Periplasmic binding protein (ZMO1848), Zymomonas mobilis

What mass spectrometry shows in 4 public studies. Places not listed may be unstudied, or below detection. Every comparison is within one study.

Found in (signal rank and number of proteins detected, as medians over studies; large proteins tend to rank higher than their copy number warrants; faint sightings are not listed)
* cultured cells  no. 920 of 1500 (3 studies, 700 to 980)

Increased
* minimal vs rich medium, anaerobic, growth phase, in Zymomonas mobilis ZM4 cells grown in minimal medium with glucose vs Zymomonas mobilis ZM4 cells grown in rich medium with glucose: quantified only in MMG anaerobic growth (n=3)
* minimal vs rich medium, anaerobic, stationary phase, in Zymomonas mobilis ZM4 cells grown in minimal medium with glucose vs Zymomonas mobilis ZM4 cells grown in rich medium with glucose: quantified only in MMG anaerobic stationary (n=3)
* ammonium-limited shift to N2 fixation (1 h) vs ammonium-replete control at 1 h, in anaerobic minimal-medium cultures of Zymomonas mobilis ZM4 grown on glucose: 2.2x (n=2)
* ammonium-limited shift to N2 fixation (2 h) vs ammonium-replete control at 2 h, in anaerobic minimal-medium cultures of Zymomonas mobilis ZM4 grown on glucose: 3.7x (n=2)
* 6 h vs first sample during ammonium-limited shift to N2 fixation, in anaerobic minimal-medium cultures of Zymomonas mobilis ZM4 grown on glucose: 2x (n=3)

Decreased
* oxygen exposure for 120 min vs anaerobic time zero, in Zymomonas mobilis ZM4 cultures in minimal glucose medium: 1.7x (n=3)
* 50% hydrolysate vs minimal medium, in Zymomonas mobilis ZM4 cultures grown anaerobically: 2x (n=3)
* 100% hydrolysate vs minimal medium, in Zymomonas mobilis ZM4 cultures grown anaerobically: 3x (n=3)